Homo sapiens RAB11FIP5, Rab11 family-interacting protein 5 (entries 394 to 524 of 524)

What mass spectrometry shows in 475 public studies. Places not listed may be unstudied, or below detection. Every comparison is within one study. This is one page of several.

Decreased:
- reconditioning with whole blood vs decellularized [tissue-engineered human veins]: 1.7× (n=15)

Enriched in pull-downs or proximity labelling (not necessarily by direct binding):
- mycBirA*-Rab11a vs mycBirA* alone [streptavidin pull-downs from human A2780 ovarian cancer cells expressing mycBirA*]: 130× (n=4)
- mycBirA*-Rab25 vs mycBirA* alone [streptavidin pull-downs from human A2780 ovarian cancer cells expressing mycBirA*]: 110× (n=4)
- HA-SARS-CoV NSP6 pull-down vs control pull-down [anti-HA pull-downs from human A549 cells expressing HA-tagged viral proteins]: quantified only in SARS NSP6 (n=4)
- CD9-TurboID vs cytosolic TurboID, 60 min biotin [streptavidin pull-downs of biotinylated proteins from CD9-knockout human A549 lung epithelial cells]: 3.8× (n=3)
- CD9-TurboID vs cytosolic TurboID, 240 min biotin [streptavidin pull-downs of biotinylated proteins from CD9-knockout human A549 lung epithelial cells]: 3.6× (n=3)
- TMEM98-BirA* pull-down vs BirA* alone [streptavidin pull-downs of biotinylated proteins from human ARPE-19 cells stably expressing BirA* fusions]: 4× (n=3)
- LNA phosphorothioate SSO pull-down vs beads alone [streptavidin bead pull-downs from lysates of differentiated human KM571 muscle cells]: quantified only in LNA SSO (n=3)
- 2'MOE phosphorothioate SSO pull-down vs beads alone [streptavidin bead pull-downs from lysates of differentiated human KM571 muscle cells]: quantified only in 2'MOE SSO (n=3)
- tcDNA phosphorothioate SSO pull-down vs beads alone [streptavidin bead pull-downs from lysates of differentiated human KM571 muscle cells]: quantified only in tcDNA SSO (n=3)
- tcDNA TSB-C1 pull-down vs beads alone [streptavidin bead pull-downs from lysates of differentiated human KM571 muscle cells]: quantified only in tcDNA TSB-C1 (n=3)
- tcDNA TSB-T3 pull-down vs beads alone [streptavidin bead pull-downs from lysates of differentiated human KM571 muscle cells]: quantified only in tcDNA TSB-T3 (n=3)
- RNA1.2 sense probe vs antisense probe [lncRNA RAP-MS pull-downs from human foreskin fibroblasts lytically infected with HCMV Toledo]: quantified only in RNA1.2 sense (n=2)
- RNA4.9 sense probe vs antisense probe [lncRNA RAP-MS pull-downs from human foreskin fibroblasts lytically infected with HCMV Toledo]: quantified only in RNA4.9 sense (n=2)
- AXL-BirA-HA pull-down vs BirA-HA alone, both stimulated with GAS6 [BioID streptavidin pull-downs from human HEK293 cells]: quantified only in AXL bait GAS6 (n=3)
- TurboID-CFTR WT pull-down vs non-transfected cells [streptavidin pull-downs of biotinylated proteins from human HEK293 cells]: quantified only in TurboID-CFTR WT (n=4)
- HA-GABARAP-L2 WT pull-down vs HA-only control [anti-HA pull-downs from human HEK293T cells]: quantified only in GABARAP-L2 WT (n=3)
- HA-GABARAP-L2 S87/88A pull-down vs HA-only control [anti-HA pull-downs from human HEK293T cells]: quantified only in S87/88A (n=3)
- HA-GABARAP-L2 S87/88D pull-down vs HA-only control [anti-HA pull-downs from human HEK293T cells]: quantified only in S87/88D (n=3)
- miniTurbo-CSNK1G1 (30 min biotin) vs miniTurbo-V5 alone (60 min biotin) [streptavidin pull-downs from human HEK293T cells]: quantified only in CK1γ1 bait (n=3)
- miniTurbo-CSNK1G2 (30 min biotin) vs miniTurbo-V5 alone (60 min biotin) [streptavidin pull-downs from human HEK293T cells]: quantified only in CK1γ2 bait (n=3)
- miniTurbo-CSNK1G3 (30 min biotin) vs miniTurbo-V5 alone (60 min biotin) [streptavidin pull-downs from human HEK293T cells]: quantified only in CK1γ3 bait (n=3)
- endosome APEX2 (2xFYVE) vs cytosolic APEX2 (NES) [streptavidin pull-downs of APEX2-biotinylated proteins from human HEK293T cells]: 2.7× (n=3)
- EPHA2-BirA*-FLAG BioID vs YFP-BirA*-FLAG control [streptavidin pull-downs from human HEK293 T-REx cells expressing BirA*-FLAG fusions, induced with tetracycline and treated with biotin]: 8.1× (n=3)
- anti-AAK1 IP from wild-type vs AAK1 knockout cells [anti-AAK1 immunoprecipitates from human hTERT RPE1 cells]: 16× (n=4)
- Kv1.3-TurboID fusion pull-down vs non-TurboID control pull-down [streptavidin pull-downs of biotinylated proteins from human Jurkat T cells]: quantified only in Kv1.3-TurboID (n=3)
- FLAG-GFP PPP2R1A pull-down vs FLAG-GFP alone [FLAG-GFP tandem affinity purifications from human MCF10A cells]: quantified only in MCF10A PPP2R1A (n=3)
- FLAG-GFP PPP2R1A pull-down vs FLAG-GFP alone [FLAG-GFP tandem affinity purifications from human MDA-MB-231 cells]: quantified only in MDA PPP2R1A (n=3)
- IFNAR1-TurboID vs Lyn11-GFP-TurboID, no IFN-α2 [streptavidin pull-downs of biotinylated proteins from human MRC-5/hTERT lung fibroblasts expressing TurboID fusions]: 12× (n=2)
- IFNAR1-TurboID vs Lyn11-GFP-TurboID, both with IFN-α2 for 20 min [streptavidin pull-downs of biotinylated proteins from human MRC-5/hTERT lung fibroblasts expressing TurboID fusions]: 6.5× (n=3)
- IFNAR1-TurboID vs Lyn11-GFP-TurboID, both with IFN-α2 for 60 min [streptavidin pull-downs of biotinylated proteins from human MRC-5/hTERT lung fibroblasts expressing TurboID fusions]: 5.7× (n=3)
- IFNAR2-TurboID vs Lyn11-GFP-TurboID, no IFN-α2 [streptavidin pull-downs of biotinylated proteins from human MRC-5/hTERT lung fibroblasts expressing TurboID fusions]: 3.3× (n=3); this study has 2 more such comparisons

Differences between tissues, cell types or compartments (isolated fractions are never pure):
- late vs early endosomes, infected without amphotericin B [Homo sapiens A549 cells]: 4.5× lower (n=3)
- nucleus vs cytosol, resting cells [Homo sapiens CD4+ T cells]: 2.3× higher (n=3)
- fibroblasts vs iPSCs [Homo sapiens]: 4.3× higher (n=3)
- foreskin fibroblasts vs H9 embryonic stem cells [Homo sapiens]: 3× higher (n=3)
- foreskin fibroblasts vs HS980 embryonic stem cells [Homo sapiens]: 3× higher (n=3)
- nuclear fraction vs cytoplasmic fraction [Homo sapiens HEK293F cells]: quantified only in cytoplasm input (n=4)
- microsomes vs cell lysate [human HEK293T cells expressing cleavable epitope-tagged REEP5]: 3.2× higher (n=3)
- microsomes vs cell lysate [human HEK293T cells expressing cleavable epitope-tagged SEC61b]: 3.1× higher (n=3)
- hepatic stellate cells vs hepatocytes [Homo sapiens]: quantified only in Stellate cells (n=3)
- HLE cells vs PH5CH hepatocytes [Homo sapiens]: 1.7× higher (n=3)
- HUVECs vs iPSCs [Homo sapiens]: 12× higher (n=3)
- RKO cells vs iPSCs [Homo sapiens]: 1.6× higher (n=3)

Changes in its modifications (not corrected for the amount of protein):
- S176 phosphorylation (Q9BXF6): monkeypox virus infection (24 h) vs mock [human foreskin fibroblast HFF-1 cells]: 2.3× lower (n=5)
- S176 phosphorylation (Q9BXF6): vvDD-IL2 vaccinia virus infection vs mock [human PANC-1 pancreatic carcinoma cells]: 1.6× lower (n=4)
- S176 phosphorylation (Q9BXF6): USP7 inhibitor (2 h) vs untreated [human retinal pigment epithelial cells]: 1.4× higher (n=3)
- S176 phosphorylation (Q9BXF6): okadaic acid vs untreated [human retinal pigment epithelial cells]: 2.3× higher (n=3)
- S176 phosphorylation (Q9BXF6): DYRK1B-SFB overexpression (doxycycline, 36 h) vs DYRK1B control line [human RPE1 epithelial cells]: 4.8× higher (n=2)
- S176 phosphorylation (Q9BXF6): 2 µM rosiglitazone vs solvent control [differentiated human SGBS adipocytes at day 12]: 8.7× higher (n=4)
- S188 phosphorylation (Q9BXF6): 10% serum (10 min) vs untreated [human cardiac myocytes (HCM) in culture]: 8.6× lower (n=4)
- S188 phosphorylation (Q9BXF6): 10% serum (10 min) vs untreated [human HaCaT cells]: 9.3× lower (n=4)
- S188 phosphorylation (Q9BXF6): Salmonella infection (30 min) vs uninfected [human HCT116 cells]: 2.8× lower (n=3)
- S188 phosphorylation (Q9BXF6): Salmonella infection for 2 h vs 30 min [human HCT116 cells]: 2× higher (n=3)
- S188 phosphorylation (Q9BXF6): 14H SGK inhibitor vs DMSO, both with IGF1 [human HEK293 cells]: 3× lower (n=3)
- S188 phosphorylation (Q9BXF6): brigatinib (2.5 µM, 24 h) vs untreated [human OVCAR-8 ovarian cancer cells]: 1.7× higher (n=3)
- S188 phosphorylation (Q9BXF6): vvDD-IL2 vaccinia virus infection vs mock [human PANC-1 pancreatic carcinoma cells]: 1.4× lower (n=4)
- S188 phosphorylation (Q9BXF6): copanlisib plus subasumstat (24 h) vs vehicle control (24 h) [human pancreatic ductal adenocarcinoma cells]: 1.9× higher (n=3)
- S188 phosphorylation (Q9BXF6): 2 µM rosiglitazone vs solvent control [differentiated human SGBS adipocytes at day 12]: 4× lower (n=4)
- S209 phosphorylation (Q9BXF6): vvDD-IL2 vaccinia virus infection vs mock [human PANC-1 pancreatic carcinoma cells]: 1.9× lower (n=4)
- S209 phosphorylation (Q9BXF6): 4 days vs 0 min of differentiation [human pluripotent stem cells differentiating into cerebral organoids]: 1.4× lower (n=4)
- S209 phosphorylation (Q9BXF6): 8 days vs 0 min of differentiation [human pluripotent stem cells differentiating into cerebral organoids]: 1.4× lower (n=4)
- S224 phosphorylation (Q9BXF6): CT45 siRNA vs control siRNA, untreated [human 59M ovarian cancer cells]: 1.8× lower (n=4)
- S224 phosphorylation (Q9BXF6): okadaic acid vs untreated [human retinal pigment epithelial cells]: 1.9× higher (n=3)
- S280 phosphorylation (Q9BXF6): 10% serum (10 min) vs untreated [human cardiac myocytes (HCM) in culture]: 2× higher (n=4)
- S280 phosphorylation (Q9BXF6): kinase-dead DYRK1A(K188R)-SFB vs wild-type DYRK1A-SFB overexpression [human RPE-1 retinal pigment epithelial cells]: 1.6× lower (n=4)
- S280 and/or S283 phosphorylation (Q9BXF6): differentiated adipocytes (solvent) vs preadipocytes [differentiated human SGBS adipocytes at day 12 vs human SGBS preadipocytes]: 2.2× lower (n=4)
- S282 phosphorylation (Q9BXF6): 10% serum (10 min) vs untreated [human cardiac myocytes (HCM) in culture]: 2× higher (n=4)
- S282 phosphorylation (Q9BXF6): USP7 inhibitor (4 h) vs untreated [human retinal pigment epithelial cells]: 1.4× higher (n=2)
- S283 phosphorylation (Q9BXF6): 10% serum (10 min) vs untreated [human DLD-1 cells]: 20× lower (n=4)
- S283 phosphorylation (Q9BXF6): 10% serum (10 min) vs untreated [human HaCaT cells]: 17× lower (n=4)
- S283 phosphorylation (Q9BXF6): vvDD-IL2 vaccinia virus infection vs mock [human PANC-1 pancreatic carcinoma cells]: 1.4× higher (n=4)
- S283 phosphorylation (Q9BXF6): USP7 inhibitor (2 h) vs untreated [human retinal pigment epithelial cells]: 1.3× higher (n=3)
- S283 phosphorylation (Q9BXF6): USP7 inhibitor (4 h) vs untreated [human retinal pigment epithelial cells]: 1.3× higher (n=2)
- S283 phosphorylation (Q9BXF6): okadaic acid vs untreated [human retinal pigment epithelial cells]: 1.4× higher (n=3)
- S286 phosphorylation (Q9BXF6): RICTOR shRNA vs scrambled shRNA, both after ionizing irradiation [human ACHN kidney cancer cells with RICTOR shRNA vs human ACHN kidney cancer cells with scrambled shRNA]: 2.2× lower (n=4)
- S286 phosphorylation (Q9BXF6): 10% serum (10 min) vs untreated [human MIA PaCa-2 cells]: 1.5× lower (n=4)
- S286 phosphorylation (Q9BXF6): 10% serum (10 min) vs untreated [human ML-1 cells]: 2.1× lower (n=4)
- S296 phosphorylation (Q9BXF6): USP7 inhibitor (4 h) vs untreated [human retinal pigment epithelial cells]: 1.6× higher (n=2)
- S296 phosphorylation (Q9BXF6): okadaic acid vs untreated [human retinal pigment epithelial cells]: 1.8× higher (n=3)
- S296 phosphorylation (Q9BXF6): 4 days vs 0 min of differentiation [human pluripotent stem cells differentiating into cerebral organoids]: 1.7× lower (n=4)
- S296 phosphorylation (Q9BXF6): 8 days vs 0 min of differentiation [human pluripotent stem cells differentiating into cerebral organoids]: 1.8× lower (n=4)
- S307 phosphorylation (Q9BXF6): CT45 siRNA vs control siRNA, carboplatin [human 59M ovarian cancer cells]: 1.7× lower (n=4)
- S307 phosphorylation (Q9BXF6): DYRK1A(WT)-SFB overexpression vs parental [human RPE-1 retinal pigment epithelial cells]: 1.4× higher (n=4)
- S307 phosphorylation (Q9BXF6): kinase-dead DYRK1A(K188R)-SFB vs wild-type DYRK1A-SFB overexpression [human RPE-1 retinal pigment epithelial cells]: 1.4× lower (n=4)
- S307 phosphorylation (Q9BXF6): 2 µM rosiglitazone vs solvent control [differentiated human SGBS adipocytes at day 12]: 1.6× lower (n=4)
- S357 phosphorylation (Q9BXF6): okadaic acid vs untreated [human retinal pigment epithelial cells]: 1.7× lower (n=3)
- S361 phosphorylation (Q9BXF6): HBSS starvation (1 h) vs fed DMEM [human A549 cells]: 2.6× lower (n=6)
- S361 phosphorylation (Q9BXF6): 10% serum (10 min) vs untreated [human cardiac myocytes (HCM) in culture]: 1.7× higher (n=4)
- S367 phosphorylation (Q9BXF6): 10% serum (10 min) vs untreated [human BT-474 cells]: 2.4× lower (n=4)
- S367 phosphorylation (Q9BXF6): 10% serum (10 min) vs untreated [human DLD-1 cells]: 11× lower (n=4)
- S367 phosphorylation (Q9BXF6): 10% serum (10 min) vs untreated [human MIA PaCa-2 cells]: 1.5× higher (n=4)
- S382 phosphorylation (Q9BXF6): okadaic acid vs untreated [human retinal pigment epithelial cells]: 2.2× higher (n=3)
- S391 phosphorylation (Q9BXF6): MRTX1257 (24 h) vs DMSO [human NCI-H358 lung cancer cells]: 1.9× lower (n=4)
- S391 phosphorylation (Q9BXF6): DYRK1B-SFB overexpression (doxycycline, 36 h) vs DYRK1B control line [human RPE1 epithelial cells]: 1.3× higher (n=2)
- S393 and/or S395 phosphorylation (Q9BXF6): differentiated adipocytes (solvent) vs preadipocytes [differentiated human SGBS adipocytes at day 12 vs human SGBS preadipocytes]: 2.5× lower (n=4)
- S395 phosphorylation (Q9BXF6): 10% serum (10 min) vs untreated [human BT-474 cells]: 2.5× higher (n=4)
- S395 phosphorylation (Q9BXF6): 10% serum (10 min) vs untreated [human cardiac myocytes (HCM) in culture]: 1.8× higher (n=4)
- S395 phosphorylation (Q9BXF6): 10% serum (10 min) vs untreated [human DLD-1 cells]: 5.6× higher (n=4)
- S395 phosphorylation (Q9BXF6): 10% serum (10 min) vs untreated [human HaCaT cells]: 34× higher (n=4)
- S395 phosphorylation (Q9BXF6): 10% serum (10 min) vs untreated [human HepG2 cells]: 3.1× higher (n=4)
- S395 phosphorylation (Q9BXF6): cardiac progenitor cell EVs (30 min) vs PBS [human HMEC-1 microvascular endothelial cells]: 1.9× higher (n=3)
- S395 phosphorylation (Q9BXF6): calcium ionophore-derived EVs (30 min) vs PBS [human HMEC-1 microvascular endothelial cells]: 1.9× higher (n=3)
- S395 phosphorylation (Q9BXF6): 10% serum (10 min) vs untreated [human ML-1 cells]: 1.6× higher (n=4)
- S418 phosphorylation (Q9BXF6): 10% serum (10 min) vs untreated [human cardiac myocytes (HCM) in culture]: 3× higher (n=4)
- S418 phosphorylation (Q9BXF6): 10% serum (10 min) vs untreated [human ML-1 cells]: 3.3× higher (n=4)
- S482 phosphorylation (Q9BXF6): 8 days vs 0 min of differentiation [human pluripotent stem cells differentiating into cerebral organoids]: 1.4× higher (n=4)
- S494 phosphorylation (Q9BXF6): HBSS starvation (1 h) vs fed DMEM [human A549 cells]: 2.1× lower (n=6)
- S494 phosphorylation (Q9BXF6): 10% serum (10 min) vs untreated [human ML-1 cells]: 1.8× higher (n=4)
- S494 phosphorylation (Q9BXF6): 10 µM ALGERNON (72 h) vs untreated [human U251 glioblastoma cells]: 3.3× higher (n=4)
- S523 phosphorylation (Q9BXF6): 10 µM ALGERNON (72 h) vs untreated [human U251 glioblastoma cells]: 1.8× higher (n=4)
- S538 phosphorylation (Q9BXF6): CT45 siRNA vs control siRNA, carboplatin [human 59M ovarian cancer cells]: 1.6× lower (n=4)
- S538 phosphorylation (Q9BXF6): monkeypox virus infection (12 h) vs mock [human foreskin fibroblast HFF-1 cells]: 1.5× lower (n=5)
- S538 phosphorylation (Q9BXF6): calcium ionophore-derived EVs (30 min) vs PBS [human HMEC-1 microvascular endothelial cells]: 1.9× higher (n=3)
- S538 phosphorylation (Q9BXF6): cisplatin for 24 h vs untreated, V5-CT45 cells [human OVCAR5 ovarian cancer cells]: 1.9× lower (n=4)
- S538 phosphorylation (Q9BXF6): 2 µM rosiglitazone vs solvent control [differentiated human SGBS adipocytes at day 12]: 1.7× lower (n=4)
- S538 phosphorylation (Q9BXF6): 4 days vs 0 min of differentiation [human pluripotent stem cells differentiating into cerebral organoids]: 1.4× lower (n=4)
- S538 phosphorylation (Q9BXF6): 8 days vs 0 min of differentiation [human pluripotent stem cells differentiating into cerebral organoids]: 1.4× lower (n=4)
- S547 phosphorylation (Q9BXF6): 10% serum (10 min) vs untreated [human ML-1 cells]: 1.7× higher (n=4)
- S547 phosphorylation (Q9BXF6): USP7 inhibitor (2 h) vs untreated [human retinal pigment epithelial cells]: 1.5× higher (n=3)
- S547 phosphorylation (Q9BXF6): USP7 inhibitor (4 h) vs untreated [human retinal pigment epithelial cells]: 1.4× higher (n=2)
- S547 phosphorylation (Q9BXF6): okadaic acid vs untreated [human retinal pigment epithelial cells]: 1.9× higher (n=3)
- S549 phosphorylation (Q9BXF6): DYRK1B-SFB overexpression (doxycycline, 36 h) vs DYRK1B control line [human RPE1 epithelial cells]: 2.8× higher (n=2)
- S553 phosphorylation (Q9BXF6): 10% serum (10 min) vs untreated [human DLD-1 cells]: 2.5× higher (n=4)
- S553 phosphorylation (Q9BXF6): DYRK1B-SFB overexpression (doxycycline, 36 h) vs DYRK1B control line [human RPE1 epithelial cells]: 2.8× higher (n=2)
- S553 phosphorylation (Q9BXF6): DYRK1A(WT)-SFB overexpression vs parental [human RPE-1 retinal pigment epithelial cells]: 1.5× lower (n=4)
- S553 phosphorylation (Q9BXF6): kinase-dead DYRK1A(K188R)-SFB vs wild-type DYRK1A-SFB overexpression [human RPE-1 retinal pigment epithelial cells]: 1.5× higher (n=4)
- S588 phosphorylation (Q9BXF6): okadaic acid vs untreated [human retinal pigment epithelial cells]: 3.5× higher (n=3)
- T305 phosphorylation (Q9BXF6): DYRK1A(WT)-SFB overexpression vs parental [human RPE-1 retinal pigment epithelial cells]: 1.4× higher (n=4)
- T305 phosphorylation (Q9BXF6): kinase-dead DYRK1A(K188R)-SFB vs wild-type DYRK1A-SFB overexpression [human RPE-1 retinal pigment epithelial cells]: 1.4× lower (n=4)
- T438 phosphorylation (Q9BXF6): 10% serum (10 min) vs untreated [human cardiac myocytes (HCM) in culture]: 3.9× lower (n=4)